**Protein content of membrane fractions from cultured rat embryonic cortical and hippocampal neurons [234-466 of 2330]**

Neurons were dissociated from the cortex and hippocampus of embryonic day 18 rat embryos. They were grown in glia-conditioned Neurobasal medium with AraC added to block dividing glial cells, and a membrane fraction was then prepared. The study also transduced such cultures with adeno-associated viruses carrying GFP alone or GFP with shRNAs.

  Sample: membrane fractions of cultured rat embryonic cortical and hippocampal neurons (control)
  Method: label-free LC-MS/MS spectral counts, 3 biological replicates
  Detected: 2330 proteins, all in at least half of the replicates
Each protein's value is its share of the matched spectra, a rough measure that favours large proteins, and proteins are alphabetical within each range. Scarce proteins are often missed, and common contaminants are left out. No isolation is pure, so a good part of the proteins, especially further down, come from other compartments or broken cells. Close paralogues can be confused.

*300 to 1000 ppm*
gene,name,usual location
Aak1,AP2-associated protein kinase 1,cell membrane and membrane
Acaca,Acetyl-CoA carboxylase 1,cytoplasm and cytosol
Aco1,Cytoplasmic aconitate hydratase,cytoplasm and cytosol
Acsl3,Fatty acid CoA ligase Acsl3,mitochondrion and peroxisome
Actn1,Alpha-actinin-1,cytoplasm and cytoskeleton
ACTR2,Actin-related protein 2,cytoplasm and cytoskeleton
Afdn,Afadin,cell junction and adherens junction
Ak1,Adenylate kinase isoenzyme 1,cytoplasm
Akr1a1,Aldo-keto reductase family 1 member A1,cytoplasm and cytosol
Akr1b1,Aldo-keto reductase family 1 member B1,cytoplasm
Ap3m2,AP-3 complex subunit mu-2,Golgi and cytoplasmic vesicle membrane
Apoe,Apolipoprotein E,secreted and extracellular space
ARF1,ADP-ribosylation factor 1,Golgi and synapse
Arf5,ADP-ribosylation factor 5,Golgi and cytoplasm
Arhgdia,Rho GDP-dissociation inhibitor 1,cytoplasm
Arl8b,ADP-ribosylation factor-like protein 8B,late endosome membrane and lysosome
Atat1,Alpha-tubulin N-acetyltransferase 1,cytoplasm and membrane
Atic,Bifunctional purine biosynthesis protein ATIC,cytoplasm and cytosol
Atp2a2,Sarcoplasmic/endoplasmic reticulum calcium ATPase 2,endoplasmic reticulum and sarcoplasmic reticulum membrane
Atp2b3,Plasma membrane calcium-transporting ATPase 3,cell membrane and presynaptic cell membrane
Atp5f1c,"ATP synthase F(1) complex subunit gamma, mitochondrial",mitochondrion
Atp5pd,"ATP synthase peripheral stalk subunit d, mitochondrial",mitochondrion
Atp5po,"ATP synthase peripheral stalk subunit OSCP, mitochondrial",mitochondrion
ATP6V1E1,V-type proton ATPase subunit E 1,apical cell membrane and cytoplasmic vesicle
Basp1,Brain acid soluble protein 1,cell membrane and cell projection
Bdh1,"D-beta-hydroxybutyrate dehydrogenase, mitochondrial",mitochondrion
Bin1,Myc box-dependent-interacting protein 1,nucleus and cytoplasm
Bsn,Protein bassoon,cytoplasm and presynaptic active zone
Cap2,Adenylyl cyclase-associated protein 2,cell membrane
Caprin1,Caprin-1,cytoplasm and cytoplasmic ribonucleoprotein granule
Capza2,F-actin-capping protein subunit alpha-2,
Caskin1,Caskin-1,cytoplasm
Cat,Catalase,peroxisome
Cdc42,Cell division control protein 42 homolog,cell membrane and midbody
Clip2,CAP-Gly domain-containing linker protein 2,cytoplasm and cytoskeleton
Copb2,Coatomer subunit beta',cytoplasm and cytosol
COPS2,COP9 signalosome complex subunit 2,cytoplasm and nucleus
Cops4,COP9 signalosome complex subunit 4,cytoplasm and nucleus
Cpe,Carboxypeptidase E,cytoplasmic vesicle and secretory vesicle
Csnk2a1,Casein kinase II subunit alpha,nucleus
Cul3,Cullin-3,nucleus and Golgi
Cul5,Cullin-5,nucleus
Cyb5r3,NADH-cytochrome b5 reductase 3,endoplasmic reticulum and mitochondrion
Cycs,"Cytochrome c, somatic",mitochondrion
Dars1,"Aspartate--tRNA ligase, cytoplasmic",cytoplasm
Dctn2,Dynactin subunit 2,cytoplasm and cytoskeleton
Dctn4,Dynactin subunit 4,cytoplasm and cytoskeleton
Ddost,Dolichyl-diphosphooligosaccharide--protein glycosyltransferase 48 kDa subunit,endoplasmic reticulum
Ddx39b,Spliceosome RNA helicase Ddx39b,nucleus and cytoplasm
Dlg2,Disks large homolog 2,cell membrane and postsynaptic density
Dlg4,Disks large homolog 4,cell membrane and postsynaptic density
Dlst,"Dihydrolipoyllysine-residue succinyltransferase component of 2-oxoglutarate dehydrogenase complex, mitochondrial",mitochondrion and nucleus
Dpp3,Dipeptidyl peptidase 3,cytoplasm
Dpp6,A-type potassium channel modulatory protein DPP6,cell membrane
Dstn,Destrin,
Dync1li1,Cytoplasmic dynein 1 light intermediate chain 1,cytoplasm and chromosome
Ehd1,EH domain-containing protein 1,recycling endosome membrane and early endosome membrane
Eif3a,Eukaryotic translation initiation factor 3 subunit A,cytoplasm
Elp1,Elongator complex protein 1,cytoplasm and nucleus
Erlin2,Erlin-2,endoplasmic reticulum
Exoc4,Exocyst complex component 4,midbody and midbody ring
Fabp5,Fatty acid-binding protein 5,cytoplasm and nucleus
Farp1,"FERM, ARHGEF and pleckstrin domain-containing protein 1",cell membrane and synapse
Fh,"Fumarate hydratase, mitochondrial",mitochondrion and cytoplasm
Flot1,Flotillin-1,cell membrane and endosome
FLOT2,Flotillin-2,cell membrane and membrane
FYN,Tyrosine-protein kinase Fyn,cytoplasm and nucleus
G6pdx,Glucose-6-phosphate 1-dehydrogenase,cytoplasm and cytosol
Gars1,Glycine--tRNA ligase,cytoplasm and mitochondrion
Git1,ARF GTPase-activating protein GIT1,cytoplasm and synapse
Glud1,"Glutamate dehydrogenase 1, mitochondrial",mitochondrion and endoplasmic reticulum
Gnai1,Guanine nucleotide-binding protein G(i) subunit alpha-1,nucleus and cytoplasm
Gnaz,Guanine nucleotide-binding protein G(z) subunit alpha,membrane
Gnb4,Guanine nucleotide-binding protein subunit beta-4,
Gpr158,Metabotropic glycine receptor,cell membrane and postsynaptic cell membrane
Gpsm1,G-protein-signaling modulator 1,endoplasmic reticulum and Golgi
Gsk3a,Glycogen synthase kinase-3 alpha,
Gsk3b,Glycogen synthase kinase-3 beta,cytoplasm and nucleus
Gstm7,Glutathione S-transferase Mu 7,cytoplasm
H3-5/H3-3a,Histone H3.3C,nucleus and chromosome
Hadha,"Trifunctional enzyme subunit alpha, mitochondrial",mitochondrion
Hadhb,"Trifunctional enzyme subunit beta, mitochondrial",mitochondrion and endoplasmic reticulum
Hmgcs1,"Hydroxymethylglutaryl-CoA synthase, cytoplasmic",cytoplasm
HNRNPA3,Heterogeneous nuclear ribonucleoprotein A3,nucleus
Hnrnpd,Heterogeneous nuclear ribonucleoprotein D0,nucleus and cytoplasm
Hnrnpm,Heterogeneous nuclear ribonucleoprotein M,nucleus
Homer1,Homer protein homolog 1,cytoplasm and postsynaptic density
Hsd17b10,3-hydroxyacyl-CoA dehydrogenase type-2,mitochondrion
Hsd17b12,Very-long-chain 3-oxoacyl-CoA reductase,endoplasmic reticulum
Hsd17b4,Peroxisomal multifunctional enzyme type 2,peroxisome
Idh2,"Isocitrate dehydrogenase [NADP], mitochondrial",mitochondrion
Idh3g,"Isocitrate dehydrogenase [NAD] subunit gamma 1, mitochondrial",mitochondrion
Iqsec1,IQ motif and SEC7 domain-containing protein 1,cytoplasm and nucleus
Itsn1,Intersectin-1,endomembrane system and synapse
Kif5b,Kinesin-1 heavy chain,cytoplasm and cytoskeleton
L1cam,Neural cell adhesion molecule L1,cell membrane and cell projection
Letm1,Mitochondrial proton/calcium exchanger protein,mitochondrion
LSAMP,Limbic system-associated membrane protein,cell membrane
Macroh2a1,Core histone macro-H2A.1,nucleus and chromosome
Madd,MAP kinase-activating death domain protein,cell membrane and cytoplasm
Maoa,Amine oxidase [flavin-containing] A,mitochondrion
Map1s,Microtubule-associated protein 1S,nucleus and cytoplasm
Map2k1,Dual specificity mitogen-activated protein kinase kinase 1,cytoplasm and cytoskeleton
Map4,Microtubule-associated protein 4,cytoplasm and cytoskeleton
Mapk8ip3,C-Jun-amino-terminal kinase-interacting protein 3,cytoplasm and Golgi
Mapre1,Microtubule-associated protein RP/EB family member 1,cytoplasm and cytoskeleton
MAPRE2,Microtubule-associated protein RP/EB family member 2,cytoplasm and cytoskeleton
Marcks,Myristoylated alanine-rich C-kinase substrate,cell membrane and cytoplasm
Matr3,Matrin-3,nucleus
Mpp2,MAGUK p55 subfamily member 2,cell projection and dendrite
Mtor,Serine/threonine-protein kinase mTOR,lysosome and endoplasmic reticulum
Myo18a,Unconventional myosin-XVIIIa,Golgi and cytoplasm
Myo1b,Unconventional myosin-Ib,
Nap1l4,Nucleosome assembly protein 1-like 4,nucleus and cytoplasm
Nceh1,Neutral cholesterol ester hydrolase 1,cell membrane and microsome
Ncl,Nucleolin,nucleus and nucleolus
Ndufa10,"NADH dehydrogenase [ubiquinone] 1 alpha subcomplex subunit 10, mitochondrial",mitochondrion
Ndufa9,"NADH dehydrogenase [ubiquinone] 1 alpha subcomplex subunit 9, mitochondrial",mitochondrion
Ndufs2,"NADH dehydrogenase [ubiquinone] iron-sulfur protein 2, mitochondrial",mitochondrion
Nedd4,E3 ubiquitin-protein ligase NEDD4,cytoplasm and nucleus
Nefl,Neurofilament light polypeptide,cell projection and axon
Nefm,Neurofilament medium polypeptide,cytoplasm and cytoskeleton
Negr1,Neuronal growth regulator 1,cell membrane
Nf1,Neurofibromin,nucleus and nucleolus
Nfasc,Neurofascin,cell membrane
Nln,"Neurolysin, mitochondrial",mitochondrion and cytoplasm
Nme1,Nucleoside diphosphate kinase A,cytoplasm and nucleus
Nono,Non-POU domain-containing octamer-binding protein,nucleus and nucleolus
NPM1,Nucleophosmin,nucleus and nucleolus
Nptn,Neuroplastin,cell membrane and postsynaptic density
Nrcam,Neuronal cell adhesion molecule,cell membrane and cell projection
Oat,"Ornithine aminotransferase, mitochondrial",mitochondrion
Oga,Protein O-GlcNAcase,nucleus and cytoplasm
Ogdhl,"2-oxoglutarate dehydrogenase-like, mitochondrial",mitochondrion
Ogt,UDP-N-acetylglucosamine--peptide N-acetylglucosaminyltransferase 110 kDa subunit,cytoplasm and nucleus
Ola1,Obg-like ATPase 1,cytoplasm and nucleus
Otub1,Ubiquitin thioesterase OTUB1,cytoplasm
P4hb,Protein disulfide-isomerase,endoplasmic reticulum and melanosome
Palm,Paralemmin-1,cell membrane and cell projection
Park7,Parkinson disease protein 7 homolog,cell membrane and cytoplasm
Pdcd6ip,Programmed cell death 6-interacting protein,cytoplasm and cytosol
Pdia6,Protein disulfide-isomerase A6,endoplasmic reticulum and cell membrane
Pdxk,Pyridoxal kinase,cytoplasm and cytosol
Pebp1,Phosphatidylethanolamine-binding protein 1,cytoplasm and membrane
Pfn1,Profilin-1,cytoplasm and cytoskeleton
Pfn2,Profilin-2,cytoplasm and cytoskeleton
Pgap1,GPI inositol-deacylase,endoplasmic reticulum
Pgd,"6-phosphogluconate dehydrogenase, decarboxylating",cytoplasm
Pgrmc1,Membrane-associated progesterone receptor component 1,microsome membrane and smooth endoplasmic reticulum membrane
Pitpnm1,Membrane-associated phosphatidylinositol transfer protein 1,cytoplasm and Golgi
Plaa,Phospholipase A-2-activating protein,nucleus and cytoplasm
Plppr4,Phospholipid phosphatase-related protein type 4,postsynaptic density membrane
Ppm1h,Protein phosphatase 1H,nucleus and cytoplasm
PPP1CB,Serine/threonine-protein phosphatase PP1-beta catalytic subunit,cytoplasm and nucleus
Ppp1r7,Protein phosphatase 1 regulatory subunit 7,nucleus
Ppp1r9a,Neurabin-1,cytoplasm and cytoskeleton
Ppp2ca,Serine/threonine-protein phosphatase 2A catalytic subunit alpha isoform,cytoplasm and nucleus
Ppp3cb,Serine/threonine-protein phosphatase 2B catalytic subunit beta isoform,cytoplasm
Prdx1,Peroxiredoxin-1,cytoplasm
Prkar2a,cAMP-dependent protein kinase type II-alpha regulatory subunit,cytoplasm and cell membrane
PRPS1,Ribose-phosphate pyrophosphokinase 1,
Psma1,Proteasome subunit alpha type-1,cytoplasm and nucleus
PSMC1,26S proteasome regulatory subunit 4,cytoplasm and nucleus
Psmc3,26S proteasome regulatory subunit 6A,cytoplasm and nucleus
Psmc4,26S proteasome regulatory subunit 6B,cytoplasm and nucleus
PSMC5,26S proteasome regulatory subunit 8,cytoplasm and nucleus
Psmd1,26S proteasome non-ATPase regulatory subunit 1,
Psmd11,26S proteasome non-ATPase regulatory subunit 11,nucleus and cytoplasm
Psmd13,26S proteasome non-ATPase regulatory subunit 13,
Ptpn9,Tyrosine-protein phosphatase non-receptor type 9,cytoplasm
RAB1A,Ras-related protein Rab-1A,Golgi and endoplasmic reticulum
RAB35,Ras-related protein Rab-35,cell membrane and membrane
RAB3A,Ras-related protein Rab-3A,cytoplasm and cytosol
Rab6a,Ras-related protein Rab-6A,Golgi and cytoplasmic vesicle
Rala,Ras-related protein Ral-A,cell membrane and cleavage furrow
Rap1b,Ras-related protein Rap-1b,cell membrane and cytoplasm
Rapgef2,Rap guanine nucleotide exchange factor 2,cell membrane and cytoplasm
Rars1,"Arginine--tRNA ligase, cytoplasmic",cytoplasm and cytosol
RHOA,Transforming protein RhoA,cell membrane and cytoplasm
Rnpep,Aminopeptidase B,secreted
Rock2,Rho-associated protein kinase 2,cytoplasm and cell membrane
Rph3a,Rabphilin-3A,cytoplasmic vesicle and secretory vesicle
Rpl4,Large ribosomal subunit protein uL4,cytoplasm
Rpn1,Dolichyl-diphosphooligosaccharide--protein glycosyltransferase subunit 1,endoplasmic reticulum
Rpn2,Dolichyl-diphosphooligosaccharide--protein glycosyltransferase subunit 2,endoplasmic reticulum
Rps3,Small ribosomal subunit protein uS3,cytoplasm and nucleus
Rps3a,Small ribosomal subunit protein eS1,cytoplasm and nucleus
RPS4X,"Small ribosomal subunit protein eS4, X isoform",cytoplasm and nucleus
Rtcb,RNA-splicing ligase RtcB homolog,nucleus and cytoplasm
Sacm1l,Phosphatidylinositol-3-phosphatase SAC1,endoplasmic reticulum and Golgi
Samm50,Sorting and assembly machinery component 50 homolog,mitochondrion and cytoplasm
Sarm1,NAD(+) hydrolase SARM1,cytoplasm and cell projection
Sars1,"Serine--tRNA ligase, cytoplasmic",cytoplasm and nucleus
Scamp1,Secretory carrier-associated membrane protein 1,Golgi and recycling endosome membrane
Scrn1,Secernin-1,cytoplasm
Sec31a,Protein transport protein Sec31A,cytoplasm and cytoplasmic vesicle
Septin3,Neuronal-specific septin-3,cytoplasm and cytoskeleton
Sfxn3,Sideroflexin-3,mitochondrion
Sgip1,SH3-containing GRB2-like protein 3-interacting protein 1,membrane and clathrin-coated pit
Sh3glb2,Endophilin-B2,cytoplasm
Slc12a5,Solute carrier family 12 member 5,cell membrane and cell projection
Slc17a7,Vesicular glutamate transporter 1,cytoplasmic vesicle and secretory vesicle
Slc1a2,Excitatory amino acid transporter 2,cell membrane
Slc25a1,"Tricarboxylate transport protein, mitochondrial",mitochondrion
Slc25a5,ADP/ATP translocase 2,mitochondrion and membrane
Slc32a1,Vesicular inhibitory amino acid transporter,cytoplasmic vesicle and secretory vesicle
Slc3a2,Amino acid transporter heavy chain SLC3A2,apical cell membrane and cell membrane
Slc4a10,Sodium-driven chloride bicarbonate exchanger,basolateral cell membrane and apical cell membrane
Slc6a17,Sodium-dependent neutral amino acid transporter SLC6A17,cytoplasmic vesicle and secretory vesicle
Slc8a1,Sodium/calcium exchanger 1,cell membrane and cell projection
Slc8a2,Sodium/calcium exchanger 2,cell membrane and basolateral cell membrane
Slk,STE20-like serine/threonine-protein kinase,cytoplasm
Snd1,Staphylococcal nuclease domain-containing protein 1,cytoplasm and nucleus
Srgap2,SLIT-ROBO Rho GTPase-activating protein 2,cell membrane and cell projection
Stx12,Syntaxin-12,endosome membrane and Golgi
Stxbp5,Syntaxin-binding protein 5,cytoplasm and cell membrane
Sv2b,Synaptic vesicle glycoprotein 2B,cytoplasmic vesicle and secretory vesicle
Tagln3,Transgelin-3,
Tanc2,Protein TANC2,cell projection and dendritic spine
Timm44,Mitochondrial import inner membrane translocase subunit TIM44,mitochondrion
Tmem132a,Transmembrane protein 132A,Golgi and endoplasmic reticulum
Tmod2,Tropomodulin-2,cytoplasm and cytoskeleton
Tpm3,Tropomyosin alpha-3 chain,cytoplasm and cytoskeleton
Trim2,Tripartite motif-containing protein 2,
Unc13a,Protein unc-13 homolog A,cytoplasm and cell membrane
Vapa,Vesicle-associated membrane protein-associated protein A,endoplasmic reticulum and cell membrane
Vars1,Valine--tRNA ligase,
Vdac2,Non-selective voltage-gated ion channel VDAC2,mitochondrion and membrane
Vdac3,Non-selective voltage-gated ion channel VDAC3,mitochondrion and membrane
Vgf,Neurosecretory protein VGF,secreted and cytoplasmic vesicle
Vps45,Vacuolar protein sorting-associated protein 45,Golgi and endosome membrane
VSNL1,Visinin-like protein 1,
Wars1,"Tryptophan--tRNA ligase, cytoplasmic",cytoplasm